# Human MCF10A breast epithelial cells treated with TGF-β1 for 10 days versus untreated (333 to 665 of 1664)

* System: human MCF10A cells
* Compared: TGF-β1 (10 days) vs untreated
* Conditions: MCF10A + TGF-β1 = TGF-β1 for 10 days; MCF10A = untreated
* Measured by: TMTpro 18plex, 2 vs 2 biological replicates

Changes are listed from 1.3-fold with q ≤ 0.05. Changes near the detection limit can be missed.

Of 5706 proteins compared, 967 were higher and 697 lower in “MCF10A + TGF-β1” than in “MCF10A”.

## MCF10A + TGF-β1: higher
* SLC39A7 [Q92504]  2x, 2/2 agree
* DNAJC3 [Q13217]  2x, 2/2 agree
* MROH1 [Q8NDA8]  2x, 2/2 agree
* POMGNT1 [Q8WZA1]  2x, 2/2 agree
* SQSTM1 [Q13501]  2x, 2/2 agree
* FHL2 [Q14192]  2x, 2/2 agree
* SEC24A [O95486]  2x, 2/2 agree
* PLCB4 [Q15147]  2x, 2/2 agree
* MAGED2 [Q9UNF1]  2x, 2/2 agree
* MAN1B1 [Q9UKM7]  2x, 2/2 agree
* DGKA [P23743]  2x, 2/2 agree
* ABLIM3 [O94929]  2x, 2/2 agree
* FERMT1 [Q9BQL6]  2x, 2/2 agree
* HOOK3 [Q86VS8]  2x, 2/2 agree
* CRTAP [O75718]  1.9x, 2/2 agree
* GSTO1 [P78417]  1.9x, 2/2 agree
* ERLEC1 [Q96DZ1]  1.9x, 2/2 agree
* CLIC3 [O95833]  1.9x, 2/2 agree
* MAGED1 [Q9Y5V3]  1.9x, 2/2 agree
* MSN [P26038]  1.9x, 2/2 agree
* MGAT1 [P26572]  1.9x, 2/2 agree
* MYDGF [Q969H8]  1.9x, 2/2 agree
* TMEM167A [Q8TBQ9]  1.9x, 2/2 agree
* AP5Z1 [O43299]  1.9x, 2/2 agree
* SMPD1 [P17405]  1.9x, 2/2 agree
* SLC35F6 [Q8N357]  1.9x, 2/2 agree
* ASAP1 [Q9ULH1]  1.9x, 2/2 agree
* IER3IP1 [Q9Y5U9]  1.9x, 2/2 agree
* ARFGAP3 [Q9NP61]  1.9x, 2/2 agree
* PAPSS2 [O95340]  1.9x, 2/2 agree
* FAM177A1 [Q8N128]  1.9x, 2/2 agree
* SURF4 [O15260]  1.9x, 2/2 agree
* CUL4B [Q13620]  1.9x, 2/2 agree
* GPAM [Q9HCL2]  1.9x, 2/2 agree
* SPG11 [Q96JI7]  1.9x, 2/2 agree
* UBE2Q2 [Q8WVN8]  1.9x, 2/2 agree
* GOLGA3 [Q08378]  1.9x, 2/2 agree
* TMEM167B [Q9NRX6]  1.9x, 2/2 agree
* TAGLN2 [P37802]  1.9x, 2/2 agree
* PDLIM4 [P50479]  1.9x, 2/2 agree
* SMARCA1 [P28370]  1.9x, 2/2 agree
* NFKB2 [Q00653]  1.9x, 2/2 agree
* ANO10 [Q9NW15]  1.9x, 2/2 agree
* ACTN1 [P12814]  1.9x, 2/2 agree
* HS1BP3 [Q53T59]  1.9x, 2/2 agree
* MAPK3 [P27361]  1.9x, 2/2 agree
* PLIN3 [O60664]  1.9x, 2/2 agree
* LPIN2 [Q92539]  1.9x, 2/2 agree
* FADS1 [O60427]  1.9x, 2/2 agree
* MBOAT2 [Q6ZWT7]  1.9x, 2/2 agree
* TWF2 [Q6IBS0]  1.9x, 2/2 agree
* TANC2 [Q9HCD6]  1.8x, 2/2 agree
* RER1 [O15258]  1.8x, 2/2 agree
* PPP1R18 [Q6NYC8]  1.8x, 2/2 agree
* FLNA [P21333]  1.8x, 2/2 agree
* GSN [P06396]  1.8x, 2/2 agree
* SFXN3 [Q9BWM7]  1.8x, 2/2 agree
* CTSA [P10619]  1.8x, 2/2 agree
* ARL8B [Q9NVJ2]  1.8x, 2/2 agree
* SUN2 [Q9UH99]  1.8x, 2/2 agree
* PLGRKT [Q9HBL7]  1.8x, 2/2 agree
* LRRC8C [Q8TDW0]  1.8x, 2/2 agree
* INPP4B [O15327]  1.8x, 2/2 agree
* TCIRG1 [Q13488]  1.8x, 2/2 agree
* LRP1 [Q07954]  1.8x, 2/2 agree
* DDAH2 [O95865]  1.8x, 2/2 agree
* SERPINH1 [P50454]  1.8x, 2/2 agree
* ZNF185 [O15231]  1.8x, 2/2 agree
* UBASH3B [Q8TF42]  1.8x, 2/2 agree
* LAMB1 [P07942]  1.8x, 2/2 agree
* RRAGC [Q9HB90]  1.8x, 2/2 agree
* RSU1 [Q15404]  1.8x, 2/2 agree
* ZC2HC1A [Q96GY0]  1.8x, 2/2 agree
* OCIAD2 [Q56VL3]  1.8x, 2/2 agree
* PTPRE [P23469]  1.8x, 2/2 agree
* TMED7 [Q9Y3B3]  1.8x, 2/2 agree
* PEDS1 [A5PLL7]  1.8x, 2/2 agree
* DNAJB4 [Q9UDY4]  1.8x, 2/2 agree
* GSDME [O60443]  1.8x, 2/2 agree
* GOLGA5 [Q8TBA6]  1.8x, 2/2 agree
* SSR3 [Q9UNL2]  1.8x, 2/2 agree
* BCAP29 [Q9UHQ4]  1.8x, 2/2 agree
* TGOLN2 [O43493]  1.8x, 2/2 agree
* AKT3 [Q9Y243]  1.8x, 2/2 agree
* RALA [P11233]  1.8x, 2/2 agree
* STXBP5 [Q5T5C0]  1.8x, 2/2 agree
* ACOT9 [Q9Y305]  1.8x, 2/2 agree
* EXOC6B [Q9Y2D4]  1.8x, 2/2 agree
* GNAI2 [P04899]  1.8x, 2/2 agree
* MAP7D1 [Q3KQU3]  1.8x, 2/2 agree
* ABR [Q12979]  1.8x, 2/2 agree
* MYH9 [P35579]  1.8x, 2/2 agree
* ANTXR2 [P58335]  1.8x, 2/2 agree
* MICALL2 [Q8IY33]  1.7x, 2/2 agree
* ABAT [P80404]  1.7x, 2/2 agree
* DLGAP4 [Q9Y2H0]  1.7x, 2/2 agree
* CSRP1 [P21291]  1.7x, 2/2 agree
* CPEB4 [Q17RY0]  1.7x, 2/2 agree
* ITGB6 [P18564]  1.7x, 2/2 agree
* OSTC [Q9NRP0]  1.7x, 2/2 agree
* ARHGEF18 [Q6ZSZ5]  1.7x, 2/2 agree
* FKBP10 [Q96AY3]  1.7x, 2/2 agree
* MAP4K2 [Q12851]  1.7x, 2/2 agree
* MYADM [Q96S97]  1.7x, 2/2 agree
* RIPOR1 [Q6ZS17]  1.7x, 2/2 agree
* FHIP2B [Q86V87]  1.7x, 2/2 agree
* ARL1 [P40616]  1.7x, 2/2 agree
* SEC23IP [Q9Y6Y8]  1.7x, 2/2 agree
* MPDU1 [O75352]  1.7x, 2/2 agree
* ACO1 [P21399]  1.7x, 2/2 agree
* HDLBP [Q00341]  1.7x, 2/2 agree
* MICAL2 [O94851]  1.7x, 2/2 agree
* CYBC1 [Q9BQA9]  1.7x, 2/2 agree
* SQLE [Q14534]  1.7x, 2/2 agree
* MANF [P55145]  1.7x, 2/2 agree
* P4HA1 [P13674]  1.7x, 2/2 agree
* NECAP2 [Q9NVZ3]  1.7x, 2/2 agree
* CERS5 [Q8N5B7]  1.7x, 2/2 agree
* STX5 [Q13190]  1.7x, 2/2 agree
* EPG5 [Q9HCE0]  1.7x, 2/2 agree
* TYMP [P19971]  1.7x, 2/2 agree
* CYB5R3 [P00387]  1.7x, 2/2 agree
* SEC13 [P55735]  1.7x, 2/2 agree
* NCK2 [O43639]  1.7x, 2/2 agree
* GNPNAT1 [Q96EK6]  1.7x, 2/2 agree
* DUSP3 [P51452]  1.7x, 2/2 agree
* MIGA1 [Q8NAN2]  1.7x, 2/2 agree
* RAB11FIP5 [Q9BXF6]  1.7x, 2/2 agree
* SH3PXD2B [A1X283]  1.7x, 2/2 agree
* SSR4 [P51571]  1.7x, 2/2 agree
* APPL2 [Q8NEU8]  1.7x, 2/2 agree
* CAP2 [P40123]  1.7x, 2/2 agree
* NME7 [Q9Y5B8]  1.7x, 2/2 agree
* STXBP1 [P61764]  1.7x, 2/2 agree
* SCARB2 [Q14108]  1.7x, 2/2 agree
* PLBD2 [Q8NHP8]  1.7x, 2/2 agree
* CPPED1 [Q9BRF8]  1.7x, 2/2 agree
* ARHGAP1 [Q07960]  1.7x, 2/2 agree
* CAP1 [Q01518]  1.7x, 2/2 agree
* P3H4 [Q92791]  1.7x, 2/2 agree
* IRX2 [Q9BZI1]  1.7x, 2/2 agree
* GORASP2 [Q9H8Y8]  1.7x, 2/2 agree
* NCEH1 [Q6PIU2]  1.7x, 2/2 agree
* FLNB [O75369]  1.7x, 2/2 agree
* SCRN2 [Q96FV2]  1.7x, 2/2 agree
* SH3BP5L [Q7L8J4]  1.7x, 2/2 agree
* MB21D2 [Q8IYB1]  1.7x, 2/2 agree
* COG4 [Q9H9E3]  1.7x, 2/2 agree
* STK4 [Q13043]  1.7x, 2/2 agree
* ISG15 [P05161]  1.7x, 2/2 agree
* FAM83A [Q86UY5]  1.7x, 2/2 agree
* DAP [P51397]  1.7x, 2/2 agree
* YKT6 [O15498]  1.7x, 2/2 agree
* CLIC4 [Q9Y696]  1.7x, 2/2 agree
* COG6 [Q9Y2V7]  1.7x, 2/2 agree
* SH3BGRL [O75368]  1.7x, 2/2 agree
* VPS35L [Q7Z3J2]  1.7x, 2/2 agree
* USO1 [O60763]  1.7x, 2/2 agree
* VPS41 [P49754]  1.7x, 2/2 agree
* LUZP1 [Q86V48]  1.7x, 2/2 agree
* SERINC1 [Q9NRX5]  1.7x, 2/2 agree
* SLC12A4 [Q9UP95]  1.7x, 2/2 agree
* DYNC1LI2 [O43237]  1.7x, 2/2 agree
* ZYX [Q15942]  1.6x, 2/2 agree
* CLN5 [O75503]  1.6x, 2/2 agree
* ACOX3 [O15254]  1.6x, 2/2 agree
* TES [Q9UGI8]  1.6x, 2/2 agree

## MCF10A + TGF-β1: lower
* RPF2 [Q9H7B2]  1.6x, 2/2 agree
* SLC38A1 [Q9H2H9]  1.6x, 2/2 agree
* CASZ1 [Q86V15]  1.6x, 2/2 agree
* ELF1 [P32519]  1.6x, 2/2 agree
* FANCI [Q9NVI1]  1.6x, 2/2 agree
* AP1M2 [Q9Y6Q5]  1.6x, 2/2 agree
* PTGFRN [Q9P2B2]  1.6x, 2/2 agree
* AKR1B10 [O60218]  1.6x, 2/2 agree
* MRPS28 [Q9Y2Q9]  1.6x, 2/2 agree
* MIX23 [Q4VC31]  1.6x, 2/2 agree
* PNPT1 [Q8TCS8]  1.6x, 2/2 agree
* BCCIP [Q9P287]  1.6x, 2/2 agree
* MCM2 [P49736]  1.6x, 2/2 agree
* RRS1 [Q15050]  1.6x, 2/2 agree
* NOL11 [Q9H8H0]  1.6x, 2/2 agree
* NOC4L [Q9BVI4]  1.6x, 2/2 agree
* SDHC [Q99643]  1.6x, 2/2 agree
* TGS1 [Q96RS0]  1.6x, 2/2 agree
* HSPE1 [P61604]  1.6x, 2/2 agree
* ANK3 [Q12955]  1.6x, 2/2 agree
* REPIN1 [Q9BWE0]  1.6x, 2/2 agree
* PUS7 [Q96PZ0]  1.6x, 2/2 agree
* TBRG4 [Q969Z0]  1.6x, 2/2 agree
* WDR43 [Q15061]  1.6x, 2/2 agree
* NOL10 [Q9BSC4]  1.6x, 2/2 agree
* VRK1 [Q99986]  1.6x, 2/2 agree
* TFAM [Q00059]  1.6x, 2/2 agree
* PDK1 [Q15118]  1.6x, 2/2 agree
* MCM4 [P33991]  1.6x, 2/2 agree
* MAIP1 [Q8WWC4]  1.6x, 2/2 agree
* ATRIP [Q8WXE1]  1.6x, 2/2 agree
* SLIRP [Q9GZT3]  1.6x, 2/2 agree
* DDX52 [Q9Y2R4]  1.6x, 2/2 agree
* FAR1 [Q8WVX9]  1.6x, 2/2 agree
* PES1 [O00541]  1.5x, 2/2 agree
* C1QBP [Q07021]  1.5x, 2/2 agree
* RIF1 [Q5UIP0]  1.5x, 2/2 agree
* CREG1 [O75629]  1.5x, 2/2 agree
* TIMM8B [Q9Y5J9]  1.5x, 2/2 agree
* TMA16 [Q96EY4]  1.5x, 2/2 agree
* AK6 [Q9Y3D8]  1.5x, 2/2 agree
* WDR12 [Q9GZL7]  1.5x, 2/2 agree
* TXLNG [Q9NUQ3]  1.5x, 2/2 agree
* PAICS [P22234]  1.5x, 2/2 agree
* PCBD1 [P61457]  1.5x, 2/2 agree
* ZNF512B [Q96KM6]  1.5x, 2/2 agree
* RTN4IP1 [Q8WWV3]  1.5x, 2/2 agree
* DHRS13 [Q6UX07]  1.5x, 2/2 agree
* UBE3D [Q7Z6J8]  1.5x, 2/2 agree
* UBE2S [Q16763]  1.5x, 2/2 agree
* PARP1 [P09874]  1.5x, 2/2 agree
* PFKM [P08237]  1.5x, 2/2 agree
* CHAF1B [Q13112]  1.5x, 2/2 agree
* SYNE2 [Q8WXH0]  1.5x, 2/2 agree
* MRPS5 [P82675]  1.5x, 2/2 agree
* DDX28 [Q9NUL7]  1.5x, 2/2 agree
* POLA1 [P09884]  1.5x, 2/2 agree
* NOP16 [Q9Y3C1]  1.5x, 2/2 agree
* MCM6 [Q14566]  1.5x, 2/2 agree
* MRPL10 [Q7Z7H8]  1.5x, 2/2 agree
* TFB1M [Q8WVM0]  1.5x, 2/2 agree
* KATNA1 [O75449]  1.5x, 2/2 agree
* TACSTD2 [P09758]  1.5x, 2/2 agree
* ORC4 [O43929]  1.5x, 2/2 agree
* ATP5MG [O75964]  1.5x, 2/2 agree
* ZNHIT3 [Q15649]  1.5x, 2/2 agree
* H1-2 [P16403]  1.5x, 2/2 agree
* GEMIN4 [P57678]  1.5x, 2/2 agree
* GYG1 [P46976]  1.5x, 2/2 agree
* SLC16A1 [P53985]  1.5x, 2/2 agree
* MAD2L1 [Q13257]  1.5x, 2/2 agree
* RXRA [P19793]  1.5x, 2/2 agree
* PKP4 [Q99569]  1.5x, 2/2 agree
* GART [P22102]  1.5x, 2/2 agree
* AATF [Q9NY61]  1.5x, 2/2 agree
* QSER1 [Q2KHR3]  1.5x, 2/2 agree
* PPAN [Q9NQ55]  1.5x, 2/2 agree
* AK4 [P27144]  1.5x, 2/2 agree
* DDX10 [Q13206]  1.5x, 2/2 agree
* COQ5 [Q5HYK3]  1.5x, 2/2 agree
* GCSH [P23434]  1.5x, 2/2 agree
* POLG2 [Q9UHN1]  1.5x, 2/2 agree
* UTP14A [Q9BVJ6]  1.5x, 2/2 agree
* POLA2 [Q14181]  1.5x, 2/2 agree
* TTLL12 [Q14166]  1.5x, 2/2 agree
* NOL7 [Q9UMY1]  1.5x, 2/2 agree
* POLE3 [Q9NRF9]  1.5x, 2/2 agree
* GPT2 [Q8TD30]  1.5x, 2/2 agree
* PTMA [P06454]  1.5x, 2/2 agree
* NOL8 [Q76FK4]  1.5x, 2/2 agree
* S100A2 [P29034]  1.5x, 2/2 agree
* NSD2 [O96028]  1.5x, 2/2 agree
* SSRP1 [Q08945]  1.5x, 2/2 agree
* GNL3 [Q9BVP2]  1.5x, 2/2 agree
* BRIX1 [Q8TDN6]  1.5x, 2/2 agree
* TCOF1 [Q13428]  1.5x, 2/2 agree
* LSM6 [P62312]  1.5x, 2/2 agree
* MRPL48 [Q96GC5]  1.5x, 2/2 agree
* MAP2K3 [P46734]  1.5x, 2/2 agree
* ZHX1 [Q9UKY1]  1.5x, 2/2 agree
* MRPS12 [O15235]  1.5x, 2/2 agree
* NGDN [Q8NEJ9]  1.5x, 2/2 agree
* DHRS3 [O75911]  1.5x, 2/2 agree
* MCM5 [P33992]  1.5x, 2/2 agree
* GSR [P00390]  1.5x, 2/2 agree
* NAT10 [Q9H0A0]  1.5x, 2/2 agree
* TLK1 [Q9UKI8]  1.5x, 2/2 agree
* AUH [Q13825]  1.5x, 2/2 agree
* DNAJC15 [Q9Y5T4]  1.5x, 2/2 agree
* ESRP2 [Q9H6T0]  1.5x, 2/2 agree
* SCARB1 [Q8WTV0]  1.5x, 2/2 agree
* COA7 [Q96BR5]  1.5x, 2/2 agree
* UPP1 [Q16831]  1.5x, 2/2 agree
* EFHD2 [Q96C19]  1.5x, 2/2 agree
* KNOP1 [Q1ED39]  1.5x, 2/2 agree
* RIOK1 [Q9BRS2]  1.5x, 2/2 agree
* PCYOX1L [Q8NBM8]  1.5x, 2/2 agree
* MRPS33 [Q9Y291]  1.5x, 2/2 agree
* MYO5C [Q9NQX4]  1.5x, 2/2 agree
* SUPT16H [Q9Y5B9]  1.5x, 2/2 agree
* TXNIP [Q9H3M7]  1.5x, 2/2 agree
* RCC2 [Q9P258]  1.5x, 2/2 agree
* C19orf53 [Q9UNZ5]  1.5x, 2/2 agree
* MRPL58 [Q14197]  1.5x, 2/2 agree
* PWP2 [Q15269]  1.5x, 2/2 agree
* TRUB1 [Q8WWH5]  1.5x, 2/2 agree
* SET [Q01105]  1.5x, 2/2 agree
* KNSTRN [Q9Y448]  1.5x, 2/2 agree
* ABLIM1 [O14639]  1.5x, 2/2 agree
* TJP2 [Q9UDY2]  1.5x, 2/2 agree
* BMS1 [Q14692]  1.5x, 2/2 agree
* UBR7 [Q8N806]  1.5x, 2/2 agree
* RSL24D1 [Q9UHA3]  1.5x, 2/2 agree
* LSM7 [Q9UK45]  1.5x, 2/2 agree
* ADAM15 [Q13444]  1.5x, 2/2 agree
* CTDSPL2 [Q05D32]  1.5x, 2/2 agree
* GNB1L [Q9BYB4]  1.5x, 2/2 agree
* MTFMT [Q96DP5]  1.5x, 2/2 agree
* TARBP1 [Q13395]  1.5x, 2/2 agree
* AIF1L [Q9BQI0]  1.5x, 2/2 agree
* THEM6 [Q8WUY1]  1.5x, 2/2 agree
* RPL36AL [Q969Q0]  1.5x, 2/2 agree
* ENSA [O43768]  1.5x, 2/2 agree
* TMX4 [Q9H1E5]  1.5x, 2/2 agree
* NOC2L [Q9Y3T9]  1.5x, 2/2 agree
* LTA4H [P09960]  1.5x, 2/2 agree
* WDR3 [Q9UNX4]  1.5x, 2/2 agree
* S100A8 [P05109]  1.5x, 2/2 agree
* AJUBA [Q96IF1]  1.5x, 2/2 agree
* TFB2M [Q9H5Q4]  1.5x, 2/2 agree
* MCAT [Q8IVS2]  1.5x, 2/2 agree
* KCTD15 [Q96SI1]  1.5x, 2/2 agree
* BSG [P35613]  1.5x, 2/2 agree
* MRPS26 [Q9BYN8]  1.4x, 2/2 agree
* NDUFAB1 [O14561]  1.4x, 2/2 agree
* ATP1B3 [P54709]  1.4x, 2/2 agree
* NOP58 [Q9Y2X3]  1.4x, 2/2 agree
* TOE1 [Q96GM8]  1.4x, 2/2 agree
* RNF145 [Q96MT1]  1.4x, 2/2 agree
* METTL15 [A6NJ78]  1.4x, 2/2 agree
* PDCD11 [Q14690]  1.4x, 2/2 agree
* TRMT5 [Q32P41]  1.4x, 2/2 agree
* MPHOSPH6 [Q99547]  1.4x, 2/2 agree
* RPUSD4 [Q96CM3]  1.4x, 2/2 agree
* CYFIP2 [Q96F07]  1.4x, 2/2 agree
* RRP1B [Q14684]  1.4x, 2/2 agree